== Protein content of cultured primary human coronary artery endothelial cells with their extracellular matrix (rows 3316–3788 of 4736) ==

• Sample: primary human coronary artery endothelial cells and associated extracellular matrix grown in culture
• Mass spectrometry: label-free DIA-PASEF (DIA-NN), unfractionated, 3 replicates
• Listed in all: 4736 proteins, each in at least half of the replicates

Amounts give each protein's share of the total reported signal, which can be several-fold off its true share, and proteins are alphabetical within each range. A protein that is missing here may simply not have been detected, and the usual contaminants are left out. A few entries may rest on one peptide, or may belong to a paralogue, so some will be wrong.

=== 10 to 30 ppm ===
• AAAS Aladin
• AARS2 Alanine--tRNA ligase, mitochondrial
• ABITRAM Protein Abitram
• ABT1 Activator of basal transcription 1
• ACOT1 Acyl-coenzyme A thioesterase 1
• ACTR6 Actin-related protein 6
• ADAM17 Disintegrin and metalloproteinase domain-containing protein 17
• ADAMTS13 A disintegrin and metalloproteinase with thrombospondin motifs 13
• ADGRL2 Adhesion G protein-coupled receptor L2
• ADO 2-aminoethanethiol dioxygenase
• AFAP1L1 Actin filament-associated protein 1-like 1
• AFG3L2 Mitochondrial inner membrane m-AAA protease component AFG3L2
• AGAP3 Arf-GAP with GTPase, ANK repeat and PH domain-containing protein 3
• AGPS Alkyldihydroxyacetonephosphate synthase, peroxisomal
• ALKBH5 RNA demethylase ALKBH5
• AMOTL2 Angiomotin-like protein 2
• ANAPC16 Anaphase-promoting complex subunit 16
• ANAPC7 Anaphase-promoting complex subunit 7
• ANKHD1 Ankyrin repeat and KH domain-containing protein 1
• ANKZF1 tRNA endonuclease ANKZF1
• APBB1 Amyloid beta precursor protein binding family B member 1
• APLP2 Amyloid beta precursor like protein 2
• ARB2A Cotranscriptional regulator ARB2A
• ARG1 Arginase-1
• ARHGAP12 Rho GTPase-activating protein 12
• ARHGAP22 Rho GTPase-activating protein 22
• ARL15 ADP-ribosylation factor-like protein 15
• ARL6IP1 ADP-ribosylation factor-like protein 6-interacting protein 1
• ARPP19 cAMP-regulated phosphoprotein 19
• ATF2 Cyclic AMP-dependent transcription factor ATF-2
• ATG5 Autophagy protein 5
• ATN1 Atrophin-1
• ATP5MK ATP synthase F(0) complex subunit k, mitochondrial
• ATRX Transcriptional regulator ATRX
• B3GLCT Beta-1,3-glucosyltransferase
• BIRC3/BIRC2 Baculoviral IAP repeat-containing protein 3
• BLOC1S4 Biogenesis of lysosome-related organelles complex 1 subunit 4
• BRIX1 Ribosome biogenesis protein BRX1 homolog
• C15orf40 UPF0235 protein C15orf40
• C19orf25 UPF0449 protein C19orf25
• C1orf198 Uncharacterized protein C1orf198
• C1orf52 UPF0690 protein C1orf52
• C7orf25 UPF0415 protein C7orf25
• CADM3 Cell adhesion molecule 3
• CALCOCO2 Calcium-binding and coiled-coil domain-containing protein 2
• CARD11 Caspase recruitment domain-containing protein 11
• CARD6 Caspase recruitment domain-containing protein 6
• CCDC186 Coiled-coil domain-containing protein 186
• CCDC25 Coiled-coil domain-containing protein 25
• CCDC71L Coiled-coil domain-containing protein 71L
• CCDC88A Girdin
• CCM2 Cerebral cavernous malformations 2 protein
• CD81 CD81 antigen
• CDC42EP3 Cdc42 effector protein 3
• CDH6 Cadherin-6
• CDK6 Cyclin-dependent kinase 6
• CDK9 Cyclin-dependent kinase 9
• CDKN1B Cyclin-dependent kinase inhibitor 1B
• CDR2 Cerebellar degeneration-related protein 2
• CEMIP2 Cell surface hyaluronidase CEMIP2
• CENPB Major centromere autoantigen B
• CEP170B Centrosomal protein of 170 kDa protein B
• CEP43 Centrosomal protein 43
• CFD Complement factor D
• CHMP6 Charged multivesicular body protein 6
• CISD1 CDGSH iron-sulfur domain-containing protein 1
• CKB Creatine kinase B-type
• CLP1 Polyribonucleotide 5'-hydroxyl-kinase Clp1
• CLSTN1 Calsyntenin-1
• CMC1 COX assembly mitochondrial protein homolog
• CMC4 Cx9C motif-containing protein 4
• CNOT1 CCR4-NOT transcription complex subunit 1
• CNOT3 CCR4-NOT transcription complex subunit 3
• COA7 Cytochrome c oxidase assembly factor 7
• COIL Coilin
• COMMD10 COMM domain-containing protein 10
• COMMD2 COMM domain-containing protein 2
• COPS3 COP9 signalosome complex subunit 3
• COX20 Cytochrome c oxidase assembly protein COX20, mitochondrial
• COX6C Cytochrome c oxidase subunit 6C
• CPT1A Carnitine O-palmitoyltransferase 1, liver isoform
• CRLF3 Cytokine receptor-like factor 3
• CROCC Rootletin
• CRTC2 CREB-regulated transcription coactivator 2
• CSNK2A2 Casein kinase II subunit alpha'
• CSTF3 Cleavage stimulation factor subunit 3
• CTIF CBP80/20-dependent translation initiation factor
• CUL5 Cullin-5
• CUTC Copper homeostasis protein cutC homolog
• CYB5B Cytochrome b5 type B
• CYTL1 Cytokine-like protein 1
• DBR1 Lariat debranching enzyme
• DBT Lipoamide acyltransferase component of branched-chain alpha-keto acid dehydrogenase complex, mitochondrial
• DCAF5 DDB1- and CUL4-associated factor 5
• DCP1A mRNA-decapping enzyme 1A
• DDHD2 Triacylglycerol hydrolase DDHD2
• DDX18 ATP-dependent RNA helicase DDX18
• DDX56 Probable ATP-dependent RNA helicase DDX56
• DENND4C DENN domain-containing protein 4C
• DGLUCY D-glutamate cyclase, mitochondrial
• DHRS7 Dehydrogenase/reductase SDR family member 7
• DHX36 ATP-dependent DNA/RNA helicase DHX36
• DHX8 ATP-dependent RNA helicase DHX8
• DIDO1 Death-inducer obliterator 1
• DNAJB6 DnaJ homolog subfamily B member 6
• DNAJC11 DnaJ homolog subfamily C member 11
• DNAJC13 DnaJ homolog subfamily C member 13
• DOCK6 Dedicator of cytokinesis protein 6
• DOCK9 Dedicator of cytokinesis protein 9
• DPH5 Diphthine methyl ester synthase
• DPH6 Diphthine--ammonia ligase
• DRG2 Developmentally-regulated GTP-binding protein 2
• DUS2 tRNA-dihydrouridine(20) synthase [NAD(P)+]-like
• DUSP12 Dual specificity protein phosphatase 12
• E2F4 Transcription factor E2F4
• ECM1 Extracellular matrix protein 1
• ECPAS Proteasome adapter and scaffold protein ECM29
• EDEM3 ER degradation-enhancing alpha-mannosidase-like protein 3
• EDIL3 EGF-like repeat and discoidin I-like domain-containing protein 3
• EEFSEC Selenocysteine-specific elongation factor
• EFL1 Elongation factor-like GTPase 1
• ELP2 Elongator complex protein 2
• EMC1 ER membrane protein complex subunit 1
• EML1 Echinoderm microtubule-associated protein-like 1
• ENOSF1 Mitochondrial enolase superfamily member 1
• ERH Enhancer of rudimentary homolog
• ERLEC1 Endoplasmic reticulum lectin 1
• EXOC3 Exocyst complex component 3
• EXOC8 Exocyst complex component 8
• EXOG Nuclease EXOG, mitochondrial
• EXOSC3 Exosome complex component RRP40
• EXOSC6 Exosome complex component MTR3
• FADD FAS-associated death domain protein
• FAM3C Protein FAM3C
• FAM91A1 Protein FAM91A1
• FBXO30 F-box only protein 30
• FCGRT IgG receptor FcRn large subunit p51
• FHIP2A FHF complex subunit HOOK interacting protein 2A
• FHOD1 FH1/FH2 domain-containing protein 1
• FKBP15 FK506-binding protein 15
• FMR1 Fragile X messenger ribonucleoprotein 1
• FYCO1 FYVE and coiled-coil domain-containing protein 1
• GAK Cyclin-G-associated kinase
• GAMT Guanidinoacetate N-methyltransferase
• GAS6 Growth arrest-specific protein 6
• GATA6 Transcription factor GATA-6
• GCFC2 Intron Large complex component GCFC2
• GCN1 Stalled ribosome sensor GCN1
• GFER FAD-linked sulfhydryl oxidase ALR
• GFPT2/GFPT1 Glutamine--fructose-6-phosphate aminotransferase [isomerizing] 2
• GGT5 Glutathione hydrolase 5 proenzyme
• GIMAP6 GTPase IMAP family member 6
• GK/GK3 Glycerol kinase
• GMEB2 Glucocorticoid modulatory element-binding protein 2
• GNAI3 Guanine nucleotide-binding protein G(i) subunit alpha-3
• GNB1L Guanine nucleotide-binding protein subunit beta-like protein 1
• GNPTG N-acetylglucosamine-1-phosphotransferase subunit gamma
• GOLGB1 Golgin subfamily B member 1
• GPKOW G-patch domain and KOW motifs-containing protein
• GPSM3 G-protein-signaling modulator 3
• GSTT2/GSTT2B Glutathione S-transferase theta-2
• GXYLT1 Glucoside xylosyltransferase 1
• HACL1 2-hydroxyacyl-CoA lyase 1
• HAL Histidine ammonia-lyase
• HARS2 Histidine--tRNA ligase, mitochondrial
• HAUS1 HAUS augmin-like complex subunit 1
• HCCS Holocytochrome c-type synthase
• HECTD3 E3 ubiquitin-protein ligase HECTD3
• HERC4 Probable E3 ubiquitin-protein ligase HERC4
• HIP1 Huntingtin-interacting protein 1
• HLA-E HLA class I histocompatibility antigen, alpha chain E
• HPS6 BLOC-2 complex member HPS6
• HSD17B12 Very-long-chain 3-oxoacyl-CoA reductase
• HSPBP1 Hsp70-binding protein 1
• HTRA3 Serine protease HTRA3
• IBA57 Iron-sulfur cluster assembly factor IBA57, mitochondrial
• ID3 DNA-binding protein inhibitor ID-3
• IFT22 Intraflagellar transport protein 22 homolog
• IFT74 Intraflagellar transport protein 74 homolog
• IGFBP3 Insulin-like growth factor-binding protein 3
• IKBKG NF-kappa-B essential modulator
• ILVBL 2-hydroxyacyl-CoA lyase 2
• INTS11 Integrator complex subunit 11
• INTS9 Integrator complex subunit 9
• IPO4 Importin-4
• IPO9 Importin-9
• IQCJ-SCHIP1/SCHIP1 IQCJ-SCHIP1 readthrough transcript protein
• IRAK4 Interleukin-1 receptor-associated kinase 4
• IRF2BP1 Interferon regulatory factor 2-binding protein 1
• IRF3 Interferon regulatory factor 3
• ISCA1 Iron-sulfur cluster assembly 1 homolog, mitochondrial
• ITGB5 Integrin beta-5
• JUNB Transcription factor JunB
• KANK3 KN motif and ankyrin repeat domain-containing protein 3
• KATNAL1 Katanin p60 ATPase-containing subunit A-like 1
• KCMF1 E3 ubiquitin-protein ligase KCMF1
• KCTD15 BTB/POZ domain-containing protein KCTD15
• KDM1A Lysine-specific histone demethylase 1A
• KIF13A Kinesin-like protein KIF13A
• KIF3B Kinesin-like protein KIF3B
• KLHL9/KLHL13 Kelch-like protein 9
• KPNA1 Importin subunit alpha-5
• KRR1 KRR1 small subunit processome component homolog
• L2HGDH L-2-hydroxyglutarate dehydrogenase, mitochondrial
• L3MBTL3 Lethal(3)malignant brain tumor-like protein 3
• LAS1L Ribosomal biogenesis protein LAS1L
• LCMT1 Leucine carboxyl methyltransferase 1
• LENG1 Leukocyte receptor cluster member 1
• LETM1 Mitochondrial proton/calcium exchanger protein
• LGALS9 Galectin-9
• LIG3 DNA ligase 3
• LMCD1 LIM and cysteine-rich domains protein 1
• LPIN1 Phosphatidate phosphatase LPIN1
• LPXN Leupaxin
• LRP1 Prolow-density lipoprotein receptor-related protein 1
• LYRM7 Complex III assembly factor LYRM7
• MAGOHB Protein mago nashi homolog 2
• MAN2C1 Alpha-mannosidase 2C1
• MAOB Amine oxidase [flavin-containing] B
• MAP2K3 Dual specificity mitogen-activated protein kinase kinase 3
• MAP2K4 Dual specificity mitogen-activated protein kinase kinase 4
• MAP3K7 Mitogen-activated protein kinase kinase kinase 7
• MAP7D3 MAP7 domain-containing protein 3
• MAPK11 Mitogen-activated protein kinase 11
• MAPK9 Mitogen-activated protein kinase 9
• MBLAC2 Acyl-coenzyme A thioesterase MBLAC2
• MCMBP Mini-chromosome maintenance complex-binding protein
• MDP1 Magnesium-dependent phosphatase 1
• MED15 Mediator of RNA polymerase II transcription subunit 15
• MED21 Mediator of RNA polymerase II transcription subunit 21
• MED29 Mediator of RNA polymerase II transcription subunit 29
• MED4 Mediator of RNA polymerase II transcription subunit 4
• MEF2A Myocyte-specific enhancer factor 2A
• METTL13 eEF1A lysine and N-terminal methyltransferase
• MEX3D RNA-binding protein MEX3D
• MFGE8 Lactadherin
• MGME1 Mitochondrial genome maintenance exonuclease 1
• MICAL2 [F-actin]-monooxygenase MICAL2
• MLEC Malectin
• MLKL Mixed lineage kinase domain-like protein
• MMUT Methylmalonyl-CoA mutase, mitochondrial
• MPHOSPH6 M-phase phosphoprotein 6
• MPP1 55 kDa erythrocyte membrane protein
• MRM1 rRNA methyltransferase 1, mitochondrial
• MRPS15 Small ribosomal subunit protein uS15m
• MRPS18C Small ribosomal subunit protein bS18m
• MRPS30 Large ribosomal subunit protein mL65
• MRPS9 Small ribosomal subunit protein uS9m
• MTA1 Metastasis-associated protein MTA1
• MTCH2 Mitochondrial carrier homolog 2
• MTCL1 Microtubule cross-linking factor 1
• MTDH Protein LYRIC
• MTIF2 Translation initiation factor IF-2, mitochondrial
• MTMR6 Phosphatidylinositol-3,5-bisphosphate 3-phosphatase MTMR6
• MTMR9 Myotubularin-related protein 9
• MZT1 Mitotic-spindle organizing protein 1
• NAA30 N-alpha-acetyltransferase 30
• NABP1/NABP2 SOSS complex subunit B2
• NAF1 H/ACA ribonucleoprotein complex non-core subunit NAF1
• NCKAP1 Nck-associated protein 1
• NCLN BOS complex subunit NCLN
• NCOA4 Nuclear receptor coactivator 4
• NEDD1 Protein NEDD1
• NELFA Negative elongation factor A
• NFATC2IP NFATC2-interacting protein
• NGLY1 Peptide-N(4)-(N-acetyl-beta-glucosaminyl)asparagine amidase
• NID2 Nidogen-2
• NIF3L1 NIF3-like protein 1
• NIP7 60S ribosome subunit biogenesis protein NIP7 homolog
• NKRF NF-kappa-B-repressing factor
• NME3 Nucleoside diphosphate kinase 3
• NOC2L Nucleolar complex protein 2 homolog
• NOL11 Nucleolar protein 11
• NOL6 Nucleolar protein 6
• NPEPL1 Probable aminopeptidase NPEPL1
• NR2C2AP Nuclear receptor 2C2-associated protein
• NRBP2 Nuclear receptor-binding protein 2
• NT5DC1 5'-nucleotidase domain-containing protein 1
• NT5DC2 5'-nucleotidase domain-containing protein 2
• NTMT1 N-terminal Xaa-Pro-Lys N-methyltransferase 1
• NUBP1 Cytosolic Fe-S cluster assembly factor NUBP1
• NUCKS1 Nuclear ubiquitous casein and cyclin-dependent kinase substrate 1
• NUDT11 Diphosphoinositol polyphosphate phosphohydrolase 3-beta
• NUDT16L1 Tudor-interacting repair regulator protein
• NUDT3 Diphosphoinositol polyphosphate phosphohydrolase 1
• NUP107 Nuclear pore complex protein Nup107
• NUP155 Nuclear pore complex protein Nup155
• NUP85 Nuclear pore complex protein Nup85
• OARD1 ADP-ribose glycohydrolase OARD1
• OC90 Otoconin-90
• OSBP Oxysterol-binding protein 1
• OSTC Oligosaccharyltransferase complex subunit OSTC
• OTUD6B Deubiquitinase OTUD6B
• OXSM 3-oxoacyl-[acyl-carrier-protein] synthase, mitochondrial
• PACSIN1 Protein kinase C and casein kinase substrate in neurons protein 1
• PARD3 Partitioning defective 3 homolog
• PBK Lymphokine-activated killer T-cell-originated protein kinase
• PC Pyruvate carboxylase, mitochondrial
• PCDH12 Protocadherin-12
• PDCD2 Programmed cell death protein 2
• PDE4DIP Myomegalin
• PELP1 Proline-, glutamic acid- and leucine-rich protein 1
• PES1 Pescadillo homolog
• PEX5 Peroxisomal targeting signal 1 receptor
• PGGHG Protein-glucosylgalactosylhydroxylysine glucosidase
• PGLYRP2 N-acetylmuramoyl-L-alanine amidase
• PHF10 PHD finger protein 10
• PIK3C2A Phosphatidylinositol 4-phosphate 3-kinase C2 domain-containing subunit alpha
• PKIA cAMP-dependent protein kinase inhibitor alpha
• PLCL1 Inactive phospholipase C-like protein 1
• PLP2 Proteolipid protein 2
• PM20D2 Xaa-Arg dipeptidase
• POLD3 DNA polymerase delta subunit 3
• POLE4 DNA polymerase epsilon subunit 4
• POLR2M DNA-directed RNA polymerase II subunit GRINL1A
• POR NADPH--cytochrome P450 reductase
• POU2F1 POU domain, class 2, transcription factor 1
• PPP2R2D Serine/threonine-protein phosphatase 2A 55 kDa regulatory subunit B delta isoform
• PPTC7 Protein phosphatase PTC7 homolog
• PPWD1 Peptidylprolyl isomerase domain and WD repeat-containing protein 1
• PREPL Prolyl endopeptidase-like
• PRKAG1 5'-AMP-activated protein kinase subunit gamma-1
• PRKCH Protein kinase C eta type
• PRPSAP1 Phosphoribosyl pyrophosphate synthase-associated protein 1
• PTGR3 Prostaglandin reductase 3
• PTPRG Receptor-type tyrosine-protein phosphatase gamma
• PUDP Pseudouridine-5'-phosphatase
• PUM1 Pumilio homolog 1
• PXDC1 PX domain-containing protein 1
• PYGO2 Pygopus homolog 2
• QNG1 Queuosine 5'-phosphate N-glycosylase/hydrolase
• RAB31/RAB22A Ras-related protein Rab-31
• RAB32 Ras-related protein Rab-32
• RAB3B Ras-related protein Rab-3B
• RAB6A Ras-related protein Rab-6A
• RALB Ras-related protein Ral-B
• RANBP9 Ran-binding protein 9
• RASA1 Ras GTPase-activating protein 1
• RBCK1 RanBP-type and C3HC4-type zinc finger-containing protein 1
• RBM15B Putative RNA-binding protein 15B
• RBM28 RNA-binding protein 28
• RBM38 RNA-binding protein 38
• RBM6 RNA-binding protein 6
• RBMXL1 RNA binding motif protein, X-linked-like-1
• RCOR3/RCOR1 REST corepressor 3
• RELCH RAB11-binding protein RELCH
• RFC2 Replication factor C subunit 2
• RGL2 Ral guanine nucleotide dissociation stimulator-like 2
• RGS10 Regulator of G-protein signaling 10
• RGS3 Regulator of G-protein signaling 3
• RIOK2 Serine/threonine-protein kinase RIO2
• RIOK3 Serine/threonine-protein kinase RIO3
• RLIG1 RNA ligase 1
• RNASEH2A Ribonuclease H2 subunit A
• RPL28 Large ribosomal subunit protein eL28
• RPS23 Small ribosomal subunit protein uS12
• RPS6KA3 Ribosomal protein S6 kinase alpha-3
• RRAS Ras-related protein R-Ras
• RRM2B Ribonucleoside-diphosphate reductase subunit M2 B
• RRP8 Ribosomal RNA-processing protein 8
• RTN3 Reticulon-3
• RUFY2 RUN and FYVE domain-containing protein 2
• SAMD4A Protein Smaug homolog 1
• SAP130 Histone deacetylase complex subunit SAP130
• SCAF1 Splicing factor, arginine/serine-rich 19
• SCCPDH Saccharopine dehydrogenase-like oxidoreductase
• SCFD2 Sec1 family domain-containing protein 2
• SDSL Serine dehydratase-like
• SEC23B Protein transport protein Sec23B
• SEC24B Protein transport protein Sec24B
• SH3BP5 SH3 domain-binding protein 5
• SHE SH2 domain-containing adapter protein E
• SHROOM2 Protein Shroom2
• SKIC3 Superkiller complex protein 3
• SMARCA4 SWI/SNF-related matrix-associated actin-dependent regulator of chromatin subfamily A member 4
• SMARCA5 SWI/SNF-related matrix-associated actin-dependent regulator of chromatin subfamily A member 5
• SMARCC1 SWI/SNF complex subunit SMARCC1
• SMARCD2 SWI/SNF-related matrix-associated actin-dependent regulator of chromatin subfamily D member 2
• SMPDL3A Cyclic GMP-AMP phosphodiesterase SMPDL3A
• SMURF1 E3 ubiquitin-protein ligase SMURF1
• SNRNP27 U4/U6.U5 small nuclear ribonucleoprotein 27 kDa protein
• SORD Sorbitol dehydrogenase
• SOX7 Transcription factor SOX-7
• SPA17 Sperm surface protein Sp17
• SPAG9 C-Jun-amino-terminal kinase-interacting protein 4
• SPATS2 Spermatogenesis-associated serine-rich protein 2
• SPCS2 Signal peptidase complex subunit 2
• SPG21 Maspardin
• SPINDOC Spindlin interactor and repressor of chromatin-binding protein
• SPIRE1 Protein spire homolog 1
• SPOUT1 28S rRNA (uridine-N(3))-methyltransferase
• SPRYD7 SPRY domain-containing protein 7
• SPTLC1 Serine palmitoyltransferase 1
• SPTLC2 Serine palmitoyltransferase 2
• SRR Serine racemase
• SRXN1 Sulfiredoxin-1
• SSR3 Translocon-associated protein subunit gamma
• STAT5A/STAT5B Signal transducer and activator of transcription 5A
• STAT6 Signal transducer and activator of transcription 6
• STIM1 Stromal interaction molecule 1
• STK3 Serine/threonine-protein kinase 3
• STXBP4 Syntaxin-binding protein 4
• SUDS3 Sin3 histone deacetylase corepressor complex component SDS3
• SULT1E1 Sulfotransferase 1E1
• SUOX Sulfite oxidase, mitochondrial
• SYF2 Pre-mRNA-splicing factor SYF2
• SYNM Synemin
• SYNRG Synergin gamma
• SZRD1 SUZ RNA-binding domain-containing
• TAB2 TGF-beta-activated kinase 1 and MAP3K7-binding protein 2
• TANGO2 Transport and Golgi organization protein 2 homolog
• TANK TRAF family member-associated NF-kappa-B activator
• TAOK2 Serine/threonine-protein kinase TAO2
• TBC1D17 TBC1 domain family member 17
• TBCD Tubulin-specific chaperone D
• TCEAL6/TCEAL3 Transcription elongation factor A protein-like 6
• TCEAL9 Transcription elongation factor A protein-like 9
• TCF25 Ribosome quality control complex subunit TCF25
• TCF4/TCF12 Transcription factor 4
• TCF7/TCF7L1/TCF7L2/… Transcription factor 7
• TEK Angiopoietin-1 receptor
• TFPI2 Tissue factor pathway inhibitor 2
• THOC5 THO complex subunit 5
• TIMP2 Metalloproteinase inhibitor 2
• TM9SF3 Transmembrane 9 superfamily member 3
• TMX1 Thioredoxin-related transmembrane protein 1
• TNFAIP8L3 Tumor necrosis factor alpha-induced protein 8-like protein 3
• TNRC6A Trinucleotide repeat-containing gene 6A protein
• TOR1A Torsin-1A
• TRIAP1 TP53-regulated inhibitor of apoptosis 1
• TRIM56 E3 ubiquitin-protein ligase TRIM56
• TRMT1 tRNA (guanine(26)-N(2))-dimethyltransferase
• TRPT1 tRNA 2'-phosphotransferase 1
• TRUB1 Pseudouridylate synthase TRUB1
• TSR1 Pre-rRNA-processing protein TSR1 homolog
• U2SURP U2 snRNP-associated SURP motif-containing protein
• UBE3A Ubiquitin-protein ligase E3A
• UBR7 Putative E3 ubiquitin-protein ligase UBR7
• UEVLD Ubiquitin-conjugating enzyme E2 variant 3
• UHRF2 E3 ubiquitin-protein ligase UHRF2
• USP4 Ubiquitin carboxyl-terminal hydrolase 4
• UTP15 U3 small nucleolar RNA-associated protein 15 homolog
• UVRAG UV radiation resistance-associated gene protein
• UXT Protein UXT
• VMA22 Vacuolar ATPase assembly protein VMA22
• VPS25 Vacuolar protein-sorting-associated protein 25
• VPS26B Vacuolar protein sorting-associated protein 26B
• VPS41 Vacuolar protein sorting-associated protein 41 homolog
• VWA8 von Willebrand factor A domain-containing protein 8
• WAC WW domain-containing adapter protein with coiled-coil
• WASF1 Actin-binding protein WASF1
• WASHC3 WASH complex subunit 3
• WDR11 WD repeat-containing protein 11
• WDR3 WD repeat-containing protein 3
• WDR33 pre-mRNA 3' end processing protein WDR33
• WDR36 WD repeat-containing protein 36
• WDR4 tRNA (guanine-N(7)-)-methyltransferase non-catalytic subunit WDR4
• WDR48 WD repeat-containing protein 48
• WDR73 Integrator complex assembly factor WDR73
• WDR89 WD repeat-containing protein 89
• WIPF1 WAS/WASL-interacting protein family member 1
• XRN1 5'-3' exoribonuclease 1
• YIPF5 Protein YIPF5
• YKT6 Synaptobrevin homolog YKT6
• YTHDF1 YTH domain-containing family protein 1
• ZC3H18 Zinc finger CCCH domain-containing protein 18
• ZCCHC3 Zinc finger CCHC domain-containing protein 3
• ZFAND5 AN1-type zinc finger protein 5
• ZFP36L1 mRNA decay activator protein ZFP36L1
• ZFR Zinc finger RNA-binding protein
• ZFYVE19 Abscission/NoCut checkpoint regulator
• ZMYND8 MYND-type zinc finger-containing chromatin reader ZMYND8
• ZNF800 Zinc finger protein 800